== Protein content of cultured human dermal fibroblasts from people carrying PSMF1 variants (1 to 436 of 5669) ==

Skin fibroblasts were grown in culture from people with biallelic PSMF1 variants, from heterozygous carriers and from others, then lysed whole and analysed by label-free data-independent mass spectrometry; the values combine all samples. PSMF1 encodes PI31, a conserved partner of the 20S proteasome that also binds FBXO7 and VCP. Biallelic variants in PSMF1 cause a range of disorders from early-onset Parkinson's disease to perinatal lethal neurodegeneration.

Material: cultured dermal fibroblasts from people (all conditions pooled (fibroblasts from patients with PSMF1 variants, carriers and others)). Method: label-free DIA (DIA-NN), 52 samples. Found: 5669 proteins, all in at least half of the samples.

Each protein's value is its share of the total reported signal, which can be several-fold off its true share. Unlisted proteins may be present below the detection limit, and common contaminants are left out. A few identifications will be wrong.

ACTB/ACTG1 [P60709]: 2.6%; VIM [P08670]: 2.4%; GAPDH [P04406]: 1.1%; H2BK1 [A0A2R8Y619]: 1.1%; LDHA [P00338]: 1.1%; FN1 [P02751]: 0.8%; H2AX/H2AC21 [P16104]: 0.8%; ENO1 [P06733]: 0.76%; ANXA2 [P07355]: 0.75%; TAGLN [Q01995]: 0.73%; ANXA5 [P08758]: 0.69%; PPIA [P62937]: 0.68%; PGK1 [P00558]: 0.63%; PKM [P14618]: 0.63%; LGALS1 [P09382]: 0.61%.
TUBB4A/TUBB/TUBB4B/… [P04350]: 0.6%; H4C1 [P62805]: 0.59%; FLNA [P21333]: 0.56%; PFN1 [P07737]: 0.55%; TUBA1C [Q9BQE3]: 0.55%; RPS27A/UBA52 [P62979]: 0.55%; THY1 [P04216]: 0.52%; AHNAK [Q09666]: 0.47%; HSPB1 [P04792]: 0.45%; MYH9 [P35579]: 0.42%; TUBB [P07437]: 0.4%; CALD1 [Q05682]: 0.4%; ALDOA [P04075]: 0.37%; TPM1 [P09493]: 0.37%; TPM2 [P07951]: 0.36%.
EEF1A1 [P68104]: 0.35%; CFL1 [P23528]: 0.35%; S100A4 [P26447]: 0.34%; TPI1 [P60174]: 0.34%; SERPINH1 [P50454]: 0.33%; TUBA3E/TUBA1C [Q6PEY2]: 0.33%; H2AC4/H2AC20/H2AC18/… [P04908]: 0.31%; LMNA [P02545]: 0.31%; TPM4 [P67936]: 0.3%; ANXA1 [P04083]: 0.3%; HSP90B1 [P14625]: 0.29%; TAGLN2 [P37802]: 0.28%; P4HB [P07237]: 0.27%; TUBA4A/TUBA1C [P68366]: 0.27%; YWHAZ [P63104]: 0.26%.
NNMT [P40261]: 0.26%; CTSD [P07339]: 0.26%; PPIB [P23284]: 0.25%; NME1/NME2 [P15531]: 0.25%; CALR [P27797]: 0.24%; CYB5R3 [P00387]: 0.24%; MYL12B/MYL12A [O14950]: 0.23%; CTSB [P07858]: 0.23%; THBS1 [P07996]: 0.23%; SIRPA [P78324]: 0.23%; ACTN1 [P12814]: 0.22%; H3-3A [P84243]: 0.22%; MYOF [Q9NZM1]: 0.21%; GSN [P06396]: 0.21%; CALU [O43852]: 0.21%.
CAP1 [Q01518]: 0.2%; PRDX1 [Q06830]: 0.2%; HSPA5 [P11021]: 0.19%; ANXA6 [P08133]: 0.19%; RAP1B/RAP1A [P61224]: 0.18%; FKBP9 [O95302]: 0.18%; CNN2 [Q99439]: 0.18%; HSP90AB1 [P08238]: 0.17%; HSPA8 [P11142]: 0.17%; GPI [P06744]: 0.17%; CNN3 [Q15417]: 0.17%; TRAP1 [Q12931]: 0.17%; H2BC12/H2BC5/H2BC4/… [O60814]: 0.17%; DSTN [P60981]: 0.17%; FBLN2 [P98095]: 0.16%.
HSPA6 [P17066]: 0.16%; PDIA3 [P30101]: 0.16%; PRDX6 [P30041]: 0.16%; CLTC [Q00610]: 0.15%; PGAM2/PGAM1 [P15259]: 0.15%; LASP1 [Q14847]: 0.15%; VCL [P18206]: 0.15%; ACTN4 [O43707]: 0.15%; PDLIM7 [Q9NR12]: 0.15%; EEA1 [Q15075]: 0.14%; TNS3 [Q68CZ2]: 0.14%; TNC [P24821]: 0.14%; DPYSL2 [Q16555]: 0.14%; CAVIN1 [Q6NZI2]: 0.14%; NME2 [P22392]: 0.14%.
RAB33B [Q9H082]: 0.14%; PSAT1 [Q9Y617]: 0.13%; CSRP1 [P21291]: 0.13%; IPO7 [O95373]: 0.13%; TPM3 [P06753]: 0.13%; RPS16 [P62249]: 0.13%; ALDH9A1 [P49189]: 0.13%; H1-4/H1-2 [P10412]: 0.13%; LDHB [P07195]: 0.13%; HSP90AA1 [P07900]: 0.13%; FKBP10 [Q96AY3]: 0.13%; VAT1 [Q99536]: 0.13%; FSCN1 [Q16658]: 0.12%; WDR1 [O75083]: 0.12%; EEF2 [P13639]: 0.12%.
RAN [P62826]: 0.12%; LIMCH1 [Q9UPQ0]: 0.12%; TOR1AIP1 [Q5JTV8]: 0.12%; COL12A1 [Q99715]: 0.12%; ARF4 [P18085]: 0.12%; COL1A1 [P02452]: 0.12%; XPNPEP3 [Q9NQH7]: 0.12%; PRPSAP1 [Q14558]: 0.12%; SOD1 [P00441]: 0.11%; SLC25A5/SLC25A4/SLC25A6 [P05141]: 0.11%; CNN1 [P51911]: 0.11%; RPS7 [P62081]: 0.11%; ARPC4 [P59998]: 0.11%; MSN [P26038]: 0.11%; CAV1 [Q03135]: 0.11%.
RPS18 [P62269]: 0.11%; EIF2B1 [Q14232]: 0.11%; PARK7 [Q99497]: 0.11%; RPL12 [P30050]: 0.11%; ZYX [Q15942]: 0.11%; GSTP1 [P09211]: 0.11%; AKAP17A [Q02040]: 0.11%; TUBAL3/TUBA4A/TUBA1C [A6NHL2]: 0.11%; PA2G4 [Q9UQ80]: 0.11%; SEPTIN7 [Q16181]: 0.1%; RNH1 [P13489]: 0.1%; FLNC [Q14315]: 0.1%; ADH5 [P11766]: 0.1%; ITGB1 [P05556]: 0.1%; UGP2 [Q16851]: 0.1%.
PRDX2 [P32119]: 0.1%; CTNNA1 [P35221]: 0.1%; PLEC [Q15149]: 0.1%; GDI2 [P50395]: 0.1%; MDH1 [P40925]: 0.1%; HNRNPK [P61978]: 0.1%; RAB1A/RAB1B [P62820]: 0.099%; ATP5F1B [P06576]: 0.099%; FHL1 [Q13642]: 0.099%; ATP5F1A [P25705]: 0.098%; TKT [P29401]: 0.097%; TGFBI [Q15582]: 0.097%; RAB14 [P61106]: 0.096%; RPS8 [P62241]: 0.096%; TXN [P10599]: 0.095%.
RPL27A [P46776]: 0.095%; MVP [Q14764]: 0.095%; LMO7 [Q8WWI1]: 0.095%; YWHAB [P31946]: 0.095%; PEBP1 [P30086]: 0.095%; H2BC20P/H2BC19P/H2BC26 [Q6DN03]: 0.095%; PGAM1 [P18669]: 0.094%; RPL23A [P62750]: 0.094%; COL6A3 [P12111]: 0.094%; RPL14 [P50914]: 0.094%; ATP6V1E1 [P36543]: 0.093%; RACK1 [P63244]: 0.093%; CAPZA1 [P52907]: 0.092%; ACTBL2 [Q562R1]: 0.091%; ACTR2 [P61160]: 0.091%.
SEPTIN2 [Q15019]: 0.09%; ARHGDIA [P52565]: 0.09%; MYG1 [Q9HB07]: 0.09%; LCP1/PLS3 [P13796]: 0.089%; RAC2/RAC1 [P15153]: 0.088%; FBLN1 [P23142]: 0.088%; RPL4 [P36578]: 0.087%; CORO1C [Q9ULV4]: 0.087%; RPS10 [P46783]: 0.087%; HNRNPA2B1 [P22626]: 0.086%; VDAC3 [Q9Y277]: 0.086%; TLN1 [Q9Y490]: 0.086%; CLIC1 [O00299]: 0.086%; ANPEP [P15144]: 0.085%; COL8A1 [P27658]: 0.085%.
ACTA1 [P68133]: 0.085%; CLIC4 [Q9Y696]: 0.084%; YWHAG [P61981]: 0.084%; RPL7 [P18124]: 0.084%; HNRNPA1 [P09651]: 0.084%; PDLIM1 [O00151]: 0.083%; RPS13 [P62277]: 0.083%; LMNB2 [Q03252]: 0.083%; SEPTIN6/SEPTIN11 [Q14141]: 0.083%; CMPK1 [P30085]: 0.083%; EHD2 [Q9NZN4]: 0.082%; EEF1G [P26641]: 0.082%; PGM1 [P36871]: 0.082%; RPS3 [P23396]: 0.081%; LRRC59 [Q96AG4]: 0.081%.
XRCC5 [P13010]: 0.081%; SLC25A3 [Q00325]: 0.08%; ARF3/ARF1 [P61204]: 0.08%; RPS23 [P62266]: 0.079%; VCP [P55072]: 0.079%; ARF1 [P84077]: 0.079%; CD44 [P16070]: 0.079%; ARPC3 [O15145]: 0.078%; RPL6 [Q02878]: 0.078%; ARPC2 [O15144]: 0.078%; TXNDC5 [Q8NBS9]: 0.078%; FBN1 [P35555]: 0.077%; TXNRD1 [Q16881]: 0.077%; PLS3 [P13797]: 0.076%; TPP1 [O14773]: 0.076%.
LMCD1 [Q9NZU5]: 0.075%; RPL26/RPL26L1 [P61254]: 0.075%; LRP1 [Q07954]: 0.075%; FHL2 [Q14192]: 0.075%; HTRA1 [Q92743]: 0.074%; RPL22 [P35268]: 0.074%; S100A10 [P60903]: 0.074%; MYL6 [P60660]: 0.074%; RPS15A [P62244]: 0.074%; DPYSL3 [Q14195]: 0.074%; RCN1 [Q15293]: 0.074%; PHGDH [O43175]: 0.074%; AKR1A1 [P14550]: 0.073%; RPL27 [P61353]: 0.073%; RPS25 [P62851]: 0.072%.
RPS3A [P61247]: 0.072%; CANX [P27824]: 0.072%; EIF5A [P63241]: 0.072%; RPS4Y1/RPS4X/RPS4Y2 [P22090]: 0.072%; RPL10A [P62906]: 0.072%; MDH2 [P40926]: 0.072%; TUBB6 [Q9BUF5]: 0.072%; RPLP0/RPLP0P6 [P05388]: 0.072%; LAMP1 [P11279]: 0.072%; CAPZB [P47756]: 0.072%; RPL21 [P46778]: 0.071%; RPL38 [P63173]: 0.071%; RPN1 [P04843]: 0.071%; NPM1 [P06748]: 0.071%; MYO1C [O00159]: 0.071%.
RPS19 [P39019]: 0.071%; PCBP1 [Q15365]: 0.071%; TUBB4B [P68371]: 0.07%; FLNB [O75369]: 0.07%; PALLD [Q8WX93]: 0.07%; HSPA1A/HSPA1B [P0DMV8]: 0.07%; TALDO1 [P37837]: 0.07%; GANAB [Q14697]: 0.069%; PSMA1 [P25786]: 0.069%; XRCC6 [P12956]: 0.068%; RPS20 [P60866]: 0.068%; HSPA1L [P34931]: 0.068%; RPL17 [P18621]: 0.068%; PDIA6 [Q15084]: 0.068%; CRYAB [P02511]: 0.067%.
YWHAE [P62258]: 0.067%; COL1A2 [P08123]: 0.067%; GARS1 [P41250]: 0.067%; MYH10 [P35580]: 0.067%; RAB6A [P20340]: 0.067%; RPL34 [P49207]: 0.067%; DYNC1H1 [Q14204]: 0.066%; RPS9 [P46781]: 0.066%; HNRNPC [P07910]: 0.066%; CLTCL1/CLTC [P53675]: 0.066%; RPLP2 [P05387]: 0.066%; CKAP4 [Q07065]: 0.066%; RPL9 [P32969]: 0.065%; BCAP31 [P51572]: 0.065%; NUTF2 [P61970]: 0.065%.
CDC42 [P60953]: 0.065%; COL6A1 [P12109]: 0.064%; MYDGF [Q969H8]: 0.064%; RPL35A [P18077]: 0.064%; FKBP2 [P26885]: 0.063%; RPL7A [P62424]: 0.062%; PRDX5 [P30044]: 0.062%; PDIA5 [Q14554]: 0.061%; PGD [P52209]: 0.061%; PLXDC2 [Q6UX71]: 0.061%, seen in 50 of 52; EEF1B2 [P24534]: 0.061%; RPS12 [P25398]: 0.06%; IQGAP1 [P46940]: 0.06%; CSRP2 [Q16527]: 0.06%; EIF2B5 [Q13144]: 0.06%.
P4HA1 [P13674]: 0.06%; MYL9 [P24844]: 0.06%; GSTO1 [P78417]: 0.059%; VDAC1 [P21796]: 0.059%; UCHL1 [P09936]: 0.059%; TMEM109 [Q9BVC6]: 0.058%; RPS4X [P62701]: 0.058%; WARS1 [P23381]: 0.058%; SEPTIN11 [Q9NVA2]: 0.058%; ARPC5 [O15511]: 0.058%; HINT1 [P49773]: 0.058%; ACADVL [P49748]: 0.057%; SERPINE2 [P07093]: 0.057%; ATP5MF [P56134]: 0.057%; ARPC1B [O15143]: 0.057%.
PCYOX1 [Q9UHG3]: 0.057%; ACTR3 [P61158]: 0.057%; RAB11A/RAB11B [P62491]: 0.057%; RPSA [P08865]: 0.056%; RPS11 [P62280]: 0.056%; DDOST [P39656]: 0.056%; TUBB2A/TUBB2B [Q13885]: 0.056%; NT5E [P21589]: 0.056%; TMED10 [P49755]: 0.056%; GPNMB [Q14956]: 0.056%; RPS14 [P62263]: 0.056%; RAB7A [P51149]: 0.056%; PLIN3 [O60664]: 0.054%; RHOA [P61586]: 0.054%; ROCK1 [Q13464]: 0.053%.
HSPG2 [P98160]: 0.053%; RPS2 [P15880]: 0.053%; RAC1 [P63000]: 0.053%; CD59 [P13987]: 0.053%; RTN4 [Q9NQC3]: 0.052%; HSPE1 [P61604]: 0.052%; RPL24 [P83731]: 0.052%; SURF4 [O15260]: 0.052%; SLC25A6 [P12236]: 0.052%; MGST1 [P10620]: 0.052%; MYADM [Q96S97]: 0.052%; HEXB [P07686]: 0.052%; ERP29 [P30040]: 0.051%; ST13/ST13P5 [P50502]: 0.051%; CBR1 [P16152]: 0.051%.
BDH2 [Q9BUT1]: 0.051%; GNAI2 [P04899]: 0.051%; MARCKS [P29966]: 0.051%; TWF1 [Q12792]: 0.051%; HSPA9 [P38646]: 0.051%; RPL3 [P39023]: 0.05%; BSG [P35613]: 0.05%; GSTM3 [P21266]: 0.05%; ATP5MG [O75964]: 0.05%; SPARC [P09486]: 0.05%; CTSA [P10619]: 0.05%; MAP4 [P27816]: 0.05%; ATP2A2 [P16615]: 0.05%; SSR1 [P43307]: 0.05%; PRKCSH [P14314]: 0.049%.
EEF1D [P29692]: 0.049%; RPS26 [P62854]: 0.049%; S100A6 [P06703]: 0.049%; PABPC1/PABPC3 [P11940]: 0.049%; RSU1 [Q15404]: 0.049%; VDAC2 [P45880]: 0.048%; HDLBP [Q00341]: 0.048%; AK4 [P27144]: 0.048%; PLBD2 [Q8NHP8]: 0.048%; RPL31 [P62899]: 0.048%; SND1 [Q7KZF4]: 0.048%; GNB1 [P62873]: 0.048%; ITGA11 [Q9UKX5]: 0.048%; UBA1 [P22314]: 0.048%; MXRA5 [Q9NR99]: 0.047%.
RAB32 [Q13637]: 0.047%; TMEM43 [Q9BTV4]: 0.047%; PDIA4 [P13667]: 0.047%; RAD23B [P54727]: 0.047%; IDH2 [P48735]: 0.047%; RPL10 [P27635]: 0.047%; PHB2 [Q99623]: 0.046%; LIMA1 [Q9UHB6]: 0.046%; MYO1D [O94832]: 0.046%; SSR4 [P51571]: 0.046%; TMED2 [Q15363]: 0.046%; RPL13 [P26373]: 0.046%; STAT1 [P42224]: 0.046%; EIF4A1 [P60842]: 0.046%; ECI2 [O75521]: 0.045%.
RPN2 [P04844]: 0.045%; PSMA4 [P25789]: 0.045%; PRPS1 [P60891]: 0.045%; SH3BGRL3 [Q9H299]: 0.045%; RPL23 [P62829]: 0.045%; NCL [P19338]: 0.045%; RPL18A [Q02543]: 0.045%; RPL13A [P40429]: 0.045%; RPL30 [P62888]: 0.045%; FAU [P62861]: 0.045%; COL6A2 [P12110]: 0.044%; UBE2M [P61081]: 0.044%; LGALS3 [P17931]: 0.044%; COPA [P53621]: 0.044%; SYNE1 [Q8NF91]: 0.044%.
AK1 [P00568]: 0.044%; DNAJB11 [Q9UBS4]: 0.044%; PPP1R18 [Q6NYC8]: 0.044%; TMED9 [Q9BVK6]: 0.044%; ANXA4 [P09525]: 0.044%; PSMA7 [O14818]: 0.044%; UFM1 [P61960]: 0.044%; FTH1 [P02794]: 0.043%; GBE1 [Q04446]: 0.043%; ATP1A1 [P05023]: 0.043%; STOM [P27105]: 0.043%; AHSA1 [O95433]: 0.043%; AP2S1 [P53680]: 0.043%; PRDX4 [Q13162]: 0.043%; SDHB [P21912]: 0.043%.
PGRMC2 [O15173]: 0.043%; SH3KBP1 [Q96B97]: 0.043%; NQO1 [P15559]: 0.043%; P4HA2 [O15460]: 0.042%; CAVIN3 [Q969G5]: 0.042%; TNKS1BP1 [Q9C0C2]: 0.042%; GNA14/GNA11/GNAQ [O95837]: 0.042%; RPS24 [P62847]: 0.042%; RPL35 [P42766]: 0.042%; PPP1R12A [O14974]: 0.042%; EML6 [Q6ZMW3]: 0.042%, seen in 43 of 52; RTN3 [O95197]: 0.042%; NPEPPS [P55786]: 0.042%; CTTN [Q14247]: 0.042%; CAPN2 [P17655]: 0.042%.
C3 [P01024]: 0.041%; YWHAQ [P27348]: 0.041%; H1-5 [P16401]: 0.041%; STIP1 [P31948]: 0.041%; CRABP2 [P29373]: 0.041%; CFL2 [Q9Y281]: 0.041%; HDGF [P51858]: 0.041%; CD81 [P60033]: 0.04%; RPL5 [P46777]: 0.04%; CCT6B [Q92526]: 0.04%, seen in 47 of 52; RPS5 [P46782]: 0.04%; PDLIM4 [P50479]: 0.04%; GLB1 [P16278]: 0.04%; LMAN2 [Q12907]: 0.04%; MAP1LC3A [Q9H492]: 0.04%.
PRPS2/PRPS1 [P11908]: 0.04%.

The most abundant proteins are typical of cultured mesenchymal cells: actins, vimentin, tropomyosins, transgelin, caldesmon and filamin, alongside glycolytic enzymes such as GAPDH, enolase, LDHA and PKM. Fibroblast markers including fibronectin, THY1, S100A4, the collagen chaperone SERPINH1 and NNMT rank high. Actin and tubulin peptides are shared among closely related isoforms, so the specific isoform named for those groups is uncertain.